## KN motif and ankyrin repeat domain-containing protein 1 (KANK1), Homo sapiens (entries 1 to 157 of 314)

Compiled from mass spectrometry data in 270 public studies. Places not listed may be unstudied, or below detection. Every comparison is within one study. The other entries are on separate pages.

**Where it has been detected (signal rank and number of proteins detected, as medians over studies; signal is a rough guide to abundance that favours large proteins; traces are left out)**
- skeletal muscle myotubes — no. 220 of 3600 (1 study)
- THP-1 macrophages (Homo sapiens with Vaccinia virus) — no. 550 of 7200 (1 study)
- SK-MEL-28 cells — no. 1400 of 11000 (1 study)
- cultured breast cell line — no. 1200 of 6900 (1 study)
- MEL202 R625G-DEG cells — no. 1200 of 7900 (1 study)
- OCI-Ly1 cells — no. 1200 of 7900 (1 study)
- A-498 cells — no. 1300 of 7400 (1 study)
- endothelial colony forming cells — no. 1500 of 8300 (1 study)
- K029A cells — no. 1400 of 6600 (1 study)
- VL-17A cells — no. 1500 of 6100 (1 study)
- fibroblasts (Homo sapiens with Murine respirovirus) — no. 1700 of 7300 (1 study)
- adrenal gland — no. 1700 of 6900 (2 studies, 1500 to 1900)
- iPSC-derived retinal pigment epithelium — no. 1800 of 7600 (1 study)
- metastatic pancreatic ductal adenocarcinoma tumor — no. 1900 of 7000 (1 study)
- fibroblasts — no. 1900 of 7000 (2 studies, 1700 to 2000)
- UPMM3 cells — no. 1300 of 3200 (1 study)
- urothelial cells — no. 2100 of 7500 (1 study)
- colorectal tumor — no. 2400 of 10000 (1 study)
- urothelial cells (Homo sapiens with BK polyomavirus) — no. 2200 of 7500 (1 study)
- ARPE-19 cells — no. 2300 of 8300 (1 study)
- heart left ventricle — no. 2100 of 6800 (2 studies, 1200 to 3000)
- BT-549 cells — no. 2200 of 7500 (1 study)
- NCI-H929 cells — no. 2400 of 8500 (1 study)
- HEK293 Flp-In cells — no. 2500 of 8400 (1 study)
- GSC456 glioblastoma stem cells — no. 2300 of 7000 (1 study)
- MelJuSo cells — no. 2200 of 6700 (1 study)
- LS174T cells — no. 2200 of 6000 (1 study)
- glomerulus — no. 1200 of 1900 (1 study)
- JJN-3 cells — no. 2600 of 8400 (1 study)
- BJ-5ta cells — no. 2300 of 6400 (1 study)
- 451Lu cells — no. 1800 of 4000 (1 study)
- mesangial cells — no. 2400 of 6800 (1 study)
- THP-1 macrophages — no. 2100 of 4900 (3 studies, 530 to 2900)
- right atrium — no. 2100 of 5200 (2 studies, 1900 to 2400)
- lung microvascular endothelial cells — no. 2000 of 4600 (1 study)
- ovarian tumor — no. 2800 of 8900 (1 study)
- kidney tubules — no. 2100 of 5000 (1 study)
- HFFF-TERT fibroblasts (Homo sapiens with Vaccinia virus) — no. 2500 of 6900 (2 studies, 2000 to 3100)
- foreskin fibroblasts — no. 2600 of 7200 (1 study)
- valve interstitial cells — no. 2700 of 7600 (1 study)
- umbilical vein endothelial cells — no. 2400 of 5900 (2 studies, 1600 to 3200)
- HFFF-TERT fibroblasts — no. 2600 of 6900 (2 studies, 2000 to 3200)
- adipocytes — no. 1900 of 3700 (2 studies, 870 to 3000)
- left ventricle — no. 2500 of 6100 (2 studies, 2300 to 2600)
- renal proximal tubular epithelial cells — no. 2800 of 7500 (1 study)
- UPMM2 cells — no. 1700 of 3000 (1 study)
- fibroblasts (Homo sapiens with Human betaherpesvirus 5) — no. 2700 of 6900 (1 study)
- D283 Med cells — no. 3200 of 9600 (1 study)
- articular chondrocytes — no. 2800 of 7200 (1 study)
- bone marrow plasma cells — no. 2300 of 4900 (2 studies, 1900 to 2700)
- renal proximal tubular epithelial cells (Homo sapiens with BK polyomavirus) — no. 2900 of 7500 (1 study)
- induced hepatocytes — no. 2600 of 5900 (1 study)
- Caco-2 cells — no. 2900 of 7100 (2 studies, 2400 to 3400)
- 1321N1 cells — no. 3600 of 11000 (1 study)
- HFFF-TERT fibroblasts (Homo sapiens with human cytomegalovirus) — no. 2600 of 5800 (1 study)
- left atrium — no. 2500 of 5300 (1 study)
- iPSC-derived cardiac cells — no. 2900 of 6800 (1 study)
- diffuse intrinsic pontine glioma cells — no. 2200 of 3800 (1 study)
- hepatocytes — no. 2300 of 4300 (4 studies, 1500 to 2700)
- Flp-In 293 cells — no. 3100 of 7700 (1 study)
- HFFF2 cells — no. 2900 of 6700 (1 study)
- A375 cells — no. 3200 of 8000 (4 studies, 2400 to 4100)
- keratinocytes — no. 2400 of 4400 (2 studies, 2100 to 2600)
- HepG2 cells — no. 3100 of 7700 (13 studies, middle half 2500 to 4500)
- HepAD38 cells — no. 2400 of 4400 (1 study)
- SCaBER cells — no. 2600 of 5400 (1 study)
- organotypic epidermis — no. 3000 of 6700 (1 study)
- liver spheroids — no. 2800 of 5900 (1 study)
- HFFF-TERT fibroblasts (Homo sapiens with Human betaherpesvirus 5) — no. 3100 of 7000 (2 studies, 2100 to 4000)
- femoral artery — no. 2200 of 3600 (1 study)
- kidney — no. 3000 of 6400 (1 study)
- tumor — no. 3000 of 6200 (1 study)
- MRC-5 cells — no. 2200 of 3500 (1 study)
- 1BR3-hTERT cells — no. 3300 of 7400 (1 study)
- MM.1S cells — no. 3100 of 6800 (5 studies, 1900 to 4800)
- BT40 cells — no. 2600 of 4600 (1 study)
- colon organoids — no. 3300 of 7500 (1 study)
- esophagus — no. 3000 of 6000 (1 study)
- LS180 cells — no. 4000 of 11000 (1 study)
- Caco-2 cells (Homo sapiens with Severe acute respiratory syndrome coronavirus 2) — no. 3300 of 7400 (1 study)
- kidney tubular epithelial cells — no. 3800 of 9200 (1 study)
- embryonic stem cells — no. 3700 of 9000 (3 studies, 3200 to 5400)
- MNT-1 cells — no. 3000 of 5800 (2 studies, 1800 to 4200)
- skeletal muscle — no. 2800 of 4900 (2 studies, 2300 to 3200)
- interventricular septum — no. 2900 of 5400 (1 study)
- placenta barrier model — no. 3300 of 7000 (1 study)
- mesenchymal stem cells — no. 3400 of 7200 (2 studies, 3300 to 3500)
- liver — no. 3000 of 5600 (7 studies, 1500 to 4100)
- thoracic aorta — no. 3300 of 6800 (1 study)
- induced pluripotent stem cells — no. 3500 of 7200 (5 studies, 2400 to 6100)
- T2 cells — no. 2800 of 4700 (1 study)
- embryoid bodies — no. 3500 of 7200 (1 study)
- iPSC-derived cardiomyocytes — no. 3900 of 8600 (2 studies, 2600 to 5200)
- A2780 cells — no. 3600 of 7300 (1 study)
- pancreatic islets — no. 2900 of 4700 (1 study)
- SW620 cells — no. 3500 of 6800 (3 studies, 3200 to 4600)
- LM2 cells — no. 3700 of 7400 (1 study)
- GP2d cells — no. 3400 of 6200 (1 study)
- osteoblasts — no. 3600 of 7100 (1 study)
- HAP1 cells — no. 3600 of 7200 (8 studies, middle half 3200 to 4700)
- Huh7 cells (Homo sapiens with Severe acute respiratory syndrome coronavirus 2) — no. 3300 of 5900 (2 studies, 2800 to 3800)
- heart — no. 2800 of 4200 (1 study)
- synovial fibroblasts — no. 3300 of 6000 (1 study)
- dermal fibroblasts — no. 3700 of 7200 (2 studies, 3200 to 4100)
- WM239A cells — no. 3700 of 7200 (1 study)
- bone marrow mesenchymal stem cells — no. 3700 of 7100 (1 study)
- MD55A3 cells — no. 3800 of 7700 (1 study)
- skin tumor — no. 3500 of 6500 (1 study)
- KYSE-270 cells — no. 4000 of 8300 (1 study)
- retinal pigment epithelium — no. 3800 of 7100 (1 study)
- DKFZ-BT40 cells — no. 3400 of 5600 (1 study)
- glioblastoma cells — no. 4300 of 8700 (2 studies, 3100 to 5500)
- myocardium — no. 3600 of 6000 (1 study)
- LS1034 cells — no. 4100 of 7900 (1 study)
- Huh7 cells (Homo sapiens with MERS coronavirus) — no. 3800 of 6900 (1 study)
- kidney tubulointerstitium — no. 3800 of 6800 (1 study)
- osteosarcoma cells — no. 3900 of 7100 (1 study)
- Huh7 cells (Homo sapiens with SARS coronavirus) — no. 3700 of 6500 (1 study)
- cultured adipocytes — no. 3600 of 6000 (1 study)
- HFF-1 cells — no. 3800 of 6500 (2 studies, 1700 to 5800)
- SK-MEL-2 cells — no. 3800 of 6600 (1 study)
- MDA-MB-468 cells — no. 4900 of 11000 (1 study)
- pancreatic stroma — no. 3400 of 5300 (1 study)
- DKFZ-BT66 cells — no. 3600 of 5700 (1 study)
- iPSC-derived midbrain progenitor cells — no. 3900 of 6700 (1 study)
- HUVEC — no. 4100 of 7700 (2 studies, 2700 to 5500)
- Calu-3 cells — no. 4000 of 7400 (1 study)
- MCF10A cells — no. 4000 of 7200 (5 studies, 2700 to 5400)
- HT-29 cells — no. 4500 of 9100 (3 studies, 2600 to 6500)
- Huh7 cells — no. 4200 of 7900 (6 studies, 3300 to 5000)
- SK-MEL-239 cells — no. 3300 of 4700 (1 study)
- Calu-3 cells (Homo sapiens with Severe acute respiratory syndrome coronavirus 2) — no. 4100 of 7400 (1 study)
- hTERT RPE-1 cells — no. 4200 of 7800 (2 studies, 3900 to 4600)
- iPSC-derived endothelial cells — no. 4000 of 6700 (1 study)
- blood outgrowth endothelial cells — no. 4400 of 8300 (1 study)
- DAOY cells — no. 4100 of 7000 (1 study)
- LM3 cells — no. 3600 of 5300 (1 study)
- PANC-1 cells — no. 4600 of 8600 (1 study)
- aortic endothelial cells — no. 4600 of 8600 (1 study)
- Hs 578T cells — no. 3700 of 5500 (1 study)
- head and neck squamous cell carcinoma tumor — no. 4800 of 9200 (1 study)
- RKO cells — no. 4300 of 7100 (2 studies, 4100 to 4500)
- SW480 cells — no. 4300 of 7200 (2 studies, 4300 to 4400)
- luminal progenitor cells — no. 3900 of 5800 (1 study)
- U1 cells (Homo sapiens with Human immunodeficiency virus 1) — no. 4100 of 6400 (1 study)
- HCT116 cells — no. 4900 of 9000 (3 studies, 3800 to 5000)
- HEK293 cells — no. 4900 of 9100 (2 studies, 4800 to 5000)
- ovarian clear cell carcinoma cells — no. 4000 of 6100 (1 study)
- brain — no. 4100 of 6300 (1 study)
- kidney cortex — no. 4100 of 6200 (1 study)
- melanoma cells — no. 4500 of 7400 (1 study)
- hESC-derived organoids — no. 4500 of 7200 (1 study)
- dermal microvascular endothelial cells — no. 4300 of 6500 (1 study)
- skin fibroblasts — no. 4600 of 7300 (2 studies, 3900 to 5200)
- THP-1 cells — no. 4500 of 7100 (1 study)
- HT-1080 cells — no. 4900 of 8500 (2 studies, 4900 to 5000)
- PC-3 cells — no. 4900 of 8300 (2 studies, 4400 to 5500)